# Gallus gallus CTSA Carboxypeptidase

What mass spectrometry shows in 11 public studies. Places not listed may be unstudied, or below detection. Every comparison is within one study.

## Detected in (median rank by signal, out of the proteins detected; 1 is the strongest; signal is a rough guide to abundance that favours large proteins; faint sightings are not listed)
blood plasma	#330 of 660 (1 study)
embryonic fibroblasts	#680 of 2300 (1 study)
midbrain	#1100 of 5800 (1 study)
DT40 cells	#1500 of 5100 (2 studies, 1300 to 1700)
bursa of Fabricius (Gallus gallus with Reticuloendotheliosis virus)	#1600 of 5600 (1 study)
liver	#1500 of 5300 (1 study)
chondrogenic micromass culture	#1900 of 5900 (1 study)
brain	#2200 of 6300 (1 study)

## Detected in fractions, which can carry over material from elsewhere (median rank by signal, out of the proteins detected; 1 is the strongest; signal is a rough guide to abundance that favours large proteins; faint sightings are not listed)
egg yolk, extracellular vesicles	#69 of 490 (1 study)

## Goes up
day 15 vs day 1 of chondrogenic culture [chondrogenic micromass cultures from chicken embryonic limb bud chondroprogenitor cells]: 14× (n=3)
day 6 vs day 1 of chondrogenic culture [chondrogenic micromass cultures from chicken embryonic limb bud chondroprogenitor cells]: 5.1× (n=3)

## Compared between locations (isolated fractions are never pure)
migrasomes (collagen) vs cell body [Gallus gallus embryo cells]: 2× higher (n=3)
migrasomes (trypsin) vs cell body [Gallus gallus embryo cells]: 1.9× higher (n=2)